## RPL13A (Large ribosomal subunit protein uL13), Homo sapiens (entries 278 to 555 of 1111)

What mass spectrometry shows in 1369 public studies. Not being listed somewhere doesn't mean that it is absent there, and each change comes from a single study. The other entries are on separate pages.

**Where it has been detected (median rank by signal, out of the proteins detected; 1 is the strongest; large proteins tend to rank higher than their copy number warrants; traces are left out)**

- low-grade serous ovarian cancer cells [rank 260 of 3400 (1 study)]
- keratinocytes [rank 290 of 4000 (5 studies, 130 to 820)]
- embryo [rank 160 of 1200 (1 study)]
- stratum corneum [rank 270 of 3500 (1 study)]
- AML cells [rank 360 of 6000 (3 studies, 250 to 670)]
- iPSC-derived astrocytes [rank 380 of 6800 (4 studies, 120 to 880)]
- OE19 cells [rank 260 of 3200 (1 study)]
- PC-3 cells [rank 330 of 5200 (9 studies, middle half 270 to 790)]
- HFFF2 cells [rank 380 of 6700 (1 study)]
- proximal colon [rank 180 of 1600 (1 study)]
- colorectal adenoma [rank 340 of 5200 (2 studies, 330 to 350)]
- iPSC-derived astrocytes (Homo sapiens with JC polyomavirus) [rank 410 of 7600 (1 study)]
- SKM-1 cells [rank 360 of 6000 (1 study)]
- SW480 and SW620 cells [rank 280 of 3700 (1 study)]
- HEL92.1.7 cells [rank 360 of 5800 (1 study)]
- THP-1 macrophages [rank 330 of 4800 (10 studies, middle half 220 to 380)]
- THP-1 cells [rank 320 of 4400 (17 studies, middle half 210 to 400)]
- A549-ACE2 cells [rank 360 of 5700 (3 studies, 280 to 500)]
- NUGC-4 cells [rank 230 of 2300 (1 study)]
- OMM2.5 cells [rank 280 of 3400 (1 study)]
- WI-38 cells [rank 240 of 2500 (1 study)]
- JSQ-3 cells [rank 270 of 3300 (1 study)]
- brain microvascular endothelial cells [rank 330 of 4900 (5 studies, 140 to 390)]
- midbrain organoids [rank 380 of 6300 (1 study)]
- SCC-25 cells [rank 280 of 3300 (1 study)]
- N/TERT keratinocytes [rank 330 of 4700 (1 study)]
- peripheral blood leukemia cells [rank 360 of 5600 (3 studies, 350 to 420)]
- breast cell lines [rank 240 of 2300 (1 study)]
- PNT1A cells [rank 350 of 5300 (1 study)]
- Huh7 cells (Homo sapiens with Zika virus) [rank 210 of 1800 (1 study)]
- SW48 cells [rank 280 of 3400 (1 study)]
- hTERT-BJ-5ta fibroblasts [rank 240 of 2300 (1 study)]
- naive T cells [rank 360 of 5400 (1 study)]
- SeAx cells [rank 290 of 3500 (1 study)]
- HL-60 cells [rank 330 of 4600 (6 studies, 220 to 680)]
- T cells [rank 290 of 3500 (6 studies, 86 to 1100)]
- colon organoids [rank 360 of 5400 (2 studies, 270 to 450)]
- HSMM-C3 cells [rank 320 of 4100 (1 study)]
- RH36 cells [rank 320 of 4300 (1 study)]
- MKN45 cells [rank 240 of 2400 (1 study)]
- spleen [rank 280 of 3200 (1 study)]
- oral squamous cell carcinoma [rank 330 of 4600 (1 study)]
- RPE1 cells [rank 270 of 3000 (6 studies, 130 to 490)]
- NT2-D1 cells [rank 340 of 4800 (1 study)]
- SIG-M5 cells [rank 380 of 5800 (1 study)]
- HFFF-TERT fibroblasts (Homo sapiens with Vaccinia virus) [rank 410 of 6900 (2 studies, 390 to 440)]
- Caco-2 cells (Homo sapiens with Severe acute respiratory syndrome coronavirus 2) [rank 350 of 5100 (4 studies, 160 to 470)]
- MDA-MB-415 cells [rank 320 of 4000 (1 study)]
- MOLT-4 cells [rank 370 of 5600 (2 studies, 110 to 630)]
- limbal epithelial stem cells [rank 320 of 4100 (1 study)]
- HFFF-TERT fibroblasts [rank 420 of 6900 (2 studies, 400 to 430)]
- A549-ACE2 cells (Homo sapiens with Severe acute respiratory syndrome coronavirus 2) [rank 380 of 5700 (3 studies, 330 to 570)]
- cardiac microtissue [rank 290 of 3300 (1 study)]
- SNU-387 cells [rank 400 of 6300 (2 studies, 160 to 640)]
- MDA-MB-468 cells [rank 400 of 6200 (4 studies, 360 to 720)]
- intestine [rank 260 of 2600 (1 study)]
- neuroepithelial stem cells [rank 290 of 3200 (1 study)]
- bone marrow mesenchymal progenitor cells [rank 300 of 3500 (1 study)]
- GAMG cells [rank 420 of 7000 (2 studies, 310 to 540)]
- pericytes (Homo sapiens with Human immunodeficiency virus 1 with Severe acute respiratory syndrome coronavirus 2) [rank 410 of 6500 (1 study)]
- Ewing sarcoma xenograft tumors (Homo sapiens with Mus musculus) [rank 380 of 5600 (1 study)]
- neural stem cells [rank 470 of 8400 (2 studies, 360 to 580)]
- MCF7 cells [rank 330 of 4200 (35 studies, middle half 220 to 530)]
- craniopharyngioma [rank 310 of 3600 (1 study)]
- Kasumi-1 cells [rank 340 of 4500 (3 studies, 340 to 960)]
- prostate cancer cells [rank 350 of 4500 (4 studies, 84 to 580)]
- Huh7 cells (Homo sapiens with Dengue virus) [rank 220 of 1800 (1 study)]
- C3A cells [rank 300 of 3400 (1 study)]
- H441 cells [rank 450 of 7600 (3 studies, 180 to 510)]
- dentate gyrus [rank 360 of 4900 (1 study)]
- EOL-1 cells [rank 400 of 5900 (1 study)]
- HMC3 cells [rank 470 of 8100 (2 studies, 140 to 800)]
- SaOS-2 cells [rank 440 of 7000 (1 study)]
- HUVEC-CS cells [rank 400 of 5900 (1 study)]
- HK-2 cells (Homo sapiens with Severe acute respiratory syndrome coronavirus 2) [rank 340 of 4300 (1 study)]
- HCT-15 cells [rank 400 of 5900 (2 studies, 170 to 630)]
- pancreatic cancer cells [rank 420 of 6300 (3 studies, 100 to 780)]
- dermal fibroblasts [rank 380 of 5300 (10 studies, middle half 200 to 580)]
- MCF7 and T47D cells [rank 450 of 7400 (1 study)]
- HLE-B3 cells [rank 360 of 4600 (1 study)]
- differentiated SH-SY5Y cells [rank 190 of 1300 (1 study)]
- KG-1a cells [rank 420 of 6000 (1 study)]
- RS4;11 cells [rank 410 of 5800 (1 study)]
- KYSE-270 cells [rank 490 of 8300 (1 study)]
- exocrine pancreas parenchyma [rank 270 of 2500 (1 study)]
- 2102Ep cells [rank 310 of 3200 (1 study)]
- SK-N-BE(2) cells (Homo sapiens with Human alphaherpesvirus 3) [rank 400 of 5600 (1 study)]
- HCC1937 cells [rank 350 of 4100 (1 study)]
- pericytes (Homo sapiens with Severe acute respiratory syndrome coronavirus 2) [rank 440 of 6500 (1 study)]
- enteroids [rank 440 of 6300 (1 study)]
- T47D cells [rank 360 of 4300 (8 studies, middle half 220 to 490)]
- primary hepatocytes [rank 380 of 4900 (3 studies, 380 to 570)]
- Hep3B2.1-7 cells [rank 450 of 6600 (1 study)]
- bronchial epithelial cells [rank 410 of 5500 (1 study)]
- HSC-6 cells [rank 320 of 3200 (1 study)]
- lung [rank 360 of 4000 (8 studies, middle half 270 to 690)]
- Huh7 cells (Homo sapiens with Poliovirus) [rank 240 of 1800 (1 study)]
- PLB-985 cells [rank 430 of 5900 (1 study)]
- HEK293T cells (Homo sapiens with Human immunodeficiency virus 1) [rank 170 of 890 (1 study)]
- olfactory mucosa [rank 330 of 3300 (1 study)]
- placenta barrier model [rank 480 of 7000 (1 study)]
- NB4 cells [rank 440 of 6000 (1 study)]
- KGN cells [rank 360 of 4100 (3 studies, 300 to 510)]
- peripheral blood AML blasts [rank 420 of 5500 (1 study)]
- HGEK-16 gingival keratinocytes (Homo sapiens with Aggregatibacter aphrophilus with Aggregatibacter actinomycetemcomitans) [rank 330 of 3300 (1 study)]
- MUTZ-3 cells [rank 370 of 4200 (1 study)]
- PL-21 cells [rank 430 of 5700 (1 study)]
- melanoma [rank 490 of 7300 (3 studies, 300 to 720)]
- breast tumor [rank 380 of 4400 (6 studies, 130 to 660)]
- A-498 cells [rank 500 of 7400 (1 study)]
- H226 cells [rank 330 of 3100 (1 study)]
- lung alveoli [rank 240 of 1700 (1 study)]
- LN-229 cells [rank 310 of 2900 (1 study)]
- THP-1 cells (Homo sapiens with Mycobacterium marinum) [rank 320 of 3100 (1 study)]
- N/TERT-1 keratinocytes [rank 480 of 6900 (1 study)]
- pancreatic tumor [rank 530 of 8200 (2 studies, 520 to 540)]
- ovarian clear cell carcinoma cells [rank 460 of 6100 (1 study)]
- astrocytes (Homo sapiens with Severe acute respiratory syndrome coronavirus 2) [rank 440 of 5600 (1 study)]
- induced hepatocytes [rank 450 of 5900 (1 study)]
- colon [rank 390 of 4400 (7 studies, 19 to 2300)]
- AML blasts [rank 450 of 5800 (2 studies, 440 to 450)]
- amniotic fluid cells [rank 310 of 2700 (1 study)]
- esophageal epithelium [rank 290 of 2500 (1 study)]
- MM6 cells [rank 450 of 5900 (1 study)]
- BPH1 cells [rank 230 of 1600 (1 study)]
- RD cells (Homo sapiens with Enterovirus A71) [rank 300 of 2600 (1 study)]
- iPSC-derived podocytes [rank 350 of 3400 (1 study)]
- ascending colon [rank 280 of 2300 (1 study)]
- terminal ileum [rank 230 of 1500 (1 study)]
- intestinal organoid monolayers (Homo sapiens with microbial community) [rank 480 of 6300 (1 study)]
- A549 cells (Homo sapiens with Influenza B virus) [rank 440 of 5300 (1 study)]
- SK-MEL-239 cells [rank 410 of 4700 (1 study)]
- LNCaP-abl cells [rank 260 of 1900 (1 study)]
- SET-2 cells [rank 470 of 5900 (1 study)]
- brain organoids (Homo sapiens with Oropouche virus) [rank 440 of 5200 (1 study)]
- DKFZ-BT66 cells [rank 460 of 5700 (1 study)]
- bronchial epithelial cells (Homo sapiens with Severe acute respiratory syndrome-related coronavirus) [rank 450 of 5400 (1 study)]
- ME-1 cells [rank 460 of 5800 (1 study)]
- cancer-associated fibroblasts [rank 500 of 6700 (2 studies, 470 to 530)]
- LGG275 astrocytoma cells [rank 440 of 5300 (1 study)]
- intrahepatic cholangiocarcinoma cell lines [rank 320 of 2700 (1 study)]
- RPMI-8226 cells [rank 430 of 4900 (3 studies, 270 to 930)]
- hepatic progenitor cells [rank 360 of 3400 (1 study)]
- bone marrow leukemic blasts [rank 290 of 2200 (1 study)]
- epithelial cells [rank 330 of 2900 (1 study)]
- HPAF-II cells [rank 440 of 4900 (1 study)]
- breast [rank 410 of 4200 (4 studies, 200 to 840)]
- bone marrow [rank 390 of 3800 (2 studies, 220 to 560)]
- Mono-Mac-6 cells [rank 490 of 6000 (1 study)]
- cardiac fibroblasts [rank 400 of 3900 (1 study)]
- bronchial epithelial cells (Homo sapiens with Severe acute respiratory syndrome coronavirus 2) [rank 460 of 5400 (1 study)]
- naive B cells [rank 360 of 3300 (2 studies, 230 to 490)]
- TT cells [rank 570 of 8100 (1 study)]
- BT-20 cells [rank 490 of 6000 (2 studies, 270 to 710)]
- HCCLM3 cells [rank 490 of 5800 (1 study)]
- teratoma [rank 370 of 3400 (1 study)]
- frontal lobe [rank 350 of 3000 (1 study)]
- CA1 region of hippocampus [rank 470 of 5300 (1 study)]
- HPAC cells [rank 510 of 6100 (1 study)]
- H292 cells [rank 260 of 1700 (1 study)]
- glioblastoma cells [rank 520 of 6400 (5 studies, 200 to 1500)]
- H4 cells [rank 460 of 5100 (1 study)]
- C-33 A cells [rank 240 of 1400 (1 study)]
- ML-2 cells [rank 500 of 5800 (1 study)]
- CD34+ hematopoietic stem/progenitor cells [rank 550 of 7000 (1 study)]
- Calu-3 cells (Homo sapiens with Severe acute respiratory syndrome coronavirus 2) [rank 570 of 7400 (4 studies, 470 to 820)]
- A549 cells (Homo sapiens with Human adenovirus C serotype 5) [rank 500 of 5600 (1 study)]
- astrocytes (Homo sapiens with Human immunodeficiency virus 1 with Severe acute respiratory syndrome coronavirus 2) [rank 500 of 5600 (1 study)]
- HFFF-TERT fibroblasts (Homo sapiens with human cytomegalovirus) [rank 510 of 5800 (1 study)]
- MRC-5 cells [rank 400 of 3600 (2 studies, 320 to 480)]
- skin fibroblasts [rank 450 of 4400 (7 studies, 250 to 1000)]
- colon goblet cells [rank 560 of 6800 (1 study)]
- oral squamous cell carcinoma tissue [rank 280 of 1700 (1 study)]
- UT-7 cells [rank 520 of 5900 (1 study)]
- granulosa cells [rank 430 of 4000 (4 studies, 150 to 1800)]
- maternal-fetal contact region [rank 240 of 1200 (1 study)]
- cartilage chondrocytes [rank 380 of 3100 (1 study)]
- Purkinje cells [rank 400 of 3400 (1 study)]
- HepaRG cells [rank 330 of 2200 (3 studies, 240 to 430)]
- bile duct [rank 370 of 2800 (2 studies, 360 to 370)]
- SW1463 cells [rank 650 of 8600 (1 study)]
- pluripotent stem cells [rank 530 of 5600 (1 study)]
- NCI-H838 cells [rank 400 of 3100 (1 study)]
- lung microvascular endothelial cells [rank 480 of 4600 (1 study)]
- Burkitt lymphoma tumor [rank 500 of 4900 (1 study)]
- HepAD38 cells [rank 470 of 4400 (1 study)]
- hepatocytes [rank 430 of 3500 (7 studies, 240 to 950)]
- KBM-7 cells [rank 620 of 7500 (1 study)]
- iPSC-derived macrophages [rank 480 of 4500 (4 studies, 450 to 2500)]
- bone marrow stromal cells [rank 380 of 2800 (2 studies, 320 to 450)]
- medulloblastoma tumor [rank 660 of 8300 (1 study)]
- pelvis bone marrow [rank 530 of 5500 (1 study)]
- jejunal enterocytes [rank 570 of 6200 (1 study)]
- synovial fibroblasts [rank 560 of 6000 (1 study)]
- perirhinal cortex [rank 510 of 4900 (1 study)]
- tubulointerstitium [rank 260 of 1300 (1 study)]
- kidney cortex [rank 440 of 3600 (2 studies, 150 to 730)]
- proximal tubular epithelial cells [rank 590 of 6400 (1 study)]
- foreskin fibroblasts [rank 400 of 3000 (3 studies, 340 to 1500)]
- kidney tubules [rank 520 of 5000 (1 study)]
- Caco-2 cells [rank 510 of 4900 (6 studies, 160 to 820)]
- iPSC-derived skeletal muscle cells [rank 250 of 1200 (1 study)]
- telencephalic organoids [rank 570 of 5900 (1 study)]
- cardiac organoids [rank 520 of 5000 (2 studies, 480 to 570)]
- SCC13 cells [rank 490 of 4400 (1 study)]
- podocytes [rank 380 of 2700 (2 studies, 290 to 480)]
- VCaP cells [rank 630 of 7100 (1 study)]
- UMRC-2 cells [rank 370 of 2400 (1 study)]
- jejunal mucosa [rank 600 of 6400 (1 study)]
- H1975 cells [rank 410 of 3000 (1 study)]
- memory T cells [rank 560 of 5500 (1 study)]
- coronary artery smooth muscle cells [rank 450 of 3600 (2 studies, 360 to 550)]
- KMS-34 cells [rank 520 of 4700 (1 study)]
- Calu-3 cells [rank 650 of 7400 (2 studies, 500 to 800)]
- iPSC-derived cardiomyocytes [rank 520 of 4700 (6 studies, 60 to 1800)]
- iPS cells [rank 440 of 3400 (5 studies, 75 to 650)]
- CD8+ T cells [rank 350 of 2100 (3 studies, 180 to 690)]
- U-87 MG cells [rank 550 of 5200 (4 studies, 200 to 630)]
- cerebral organoids [rank 600 of 6100 (7 studies, 72 to 1400)]
- RC-K8 cells [rank 680 of 7800 (1 study)]
- AsPC-1 cells [rank 560 of 5300 (2 studies, 530 to 590)]
- honeycomb cyst airway [rank 460 of 3500 (1 study)]
- dermal lymphatic endothelial cells [rank 530 of 4600 (1 study)]
- fibroblastic foci [rank 350 of 2000 (2 studies, 160 to 530)]
- hESC-derived organoids [rank 660 of 7200 (1 study)]
- Hs 578T cells [rank 590 of 5600 (2 studies, 490 to 700)]
- myoblasts (Homo sapiens with Zika virus) [rank 450 of 3300 (1 study)]
- BT40 cells [rank 540 of 4600 (1 study)]
- CHP-212 cells [rank 350 of 1900 (1 study)]
- pancreatic stroma [rank 360 of 2000 (1 study)]
- CD34+ bone marrow cells [rank 520 of 4100 (1 study)]
- fibroblasts [rank 670 of 6800 (5 studies, 150 to 870)]
- olfactory bulb [rank 470 of 3300 (1 study)]
- myoblasts [rank 420 of 2700 (2 studies, 420 to 430)]
- OVCAR-8 cells [rank 640 of 6000 (1 study)]
- articular cartilage [rank 510 of 3800 (2 studies, 260 to 760)]
- breast lobules [rank 250 of 900 (1 study)]
- BT-474 cells [rank 640 of 5800 (4 studies, 300 to 1200)]
- iPSC-derived myoblasts [rank 630 of 5700 (1 study)]
- UPMD2 cells [rank 470 of 3200 (1 study)]
- thymus [rank 460 of 3100 (1 study)]
- SU-DIPGXIII cells [rank 430 of 2600 (1 study)]
- synovial membrane [rank 700 of 7000 (1 study)]
- pancreatic duct-like organoids [rank 610 of 5200 (2 studies, 220 to 1000)]
- astrocytes [rank 540 of 4000 (3 studies, 360 to 920)]
- HCC38 cells [rank 270 of 960 (1 study)]
- SQ20B cells [rank 490 of 3200 (1 study)]
- NCI-H1650 cells [rank 500 of 3300 (1 study)]
- monocytes (Homo sapiens with Zika virus) [rank 470 of 2800 (1 study)]
- SW1990 cells [rank 740 of 7000 (1 study)]
- CHLA-266 cells [rank 460 of 2700 (1 study)]
- THP-1 macrophages (Homo sapiens with Vaccinia virus) [rank 750 of 7200 (1 study)]
- head and neck squamous cell carcinoma tumor [rank 850 of 9200 (1 study)]
- stem cell-derived cardiomyocyte aggregates [rank 560 of 4000 (1 study)]
- COR-L24 cells [rank 820 of 8500 (1 study)]
- liver spheroids [rank 540 of 3700 (2 studies, 520 to 570)]
- Capan-2 cells [rank 620 of 4900 (1 study)]
- transplanted colon organoids [rank 610 of 4700 (1 study)]
- luminal progenitor cells [rank 690 of 5800 (1 study)]
- pelvis [rank 670 of 5400 (1 study)]
- diffuse intrinsic pontine glioma cells [rank 460 of 2600 (1 study)]
- HEK293T cells (Homo sapiens with Human immunodeficiency virus 2) [rank 260 of 820 (1 study)]
- A549-hACE2 cells [rank 750 of 6700 (1 study)]
- A549-hACE2 cells (Homo sapiens with Severe acute respiratory syndrome coronavirus 2) [rank 750 of 6700 (1 study)]
- visceral adipose tissue [rank 440 of 2300 (1 study)]
- endometrial stromal cells [rank 330 of 1300 (1 study)]
- iPSC-derived neural cells [rank 840 of 8300 (1 study)]
- Caki-1 cells [rank 380 of 1700 (2 studies, 300 to 460)]
- glioblastoma stem cells [rank 500 of 2900 (2 studies, 470 to 530)]
- pancreatic ductal adenocarcinoma cells [rank 350 of 1400 (1 study)]
- lung tumor [rank 640 of 4700 (5 studies, 140 to 2400)]
- anterior lens capsule [rank 690 of 5500 (1 study)]
- air-liquid interface bronchial epithelial cultures (Homo sapiens with Rhinovirus C) [rank 410 of 1900 (1 study)]
- iPSC-derived cardioids [rank 640 of 4600 (1 study)]
- C-28/I2 cells [rank 580 of 3800 (1 study)]
- cortical neurons [rank 440 of 2200 (1 study)]
- colorectal tumor [rank 670 of 5100 (4 studies, 72 to 1100)]
- neuroblastoma cells [rank 490 of 2700 (2 studies, 350 to 630)]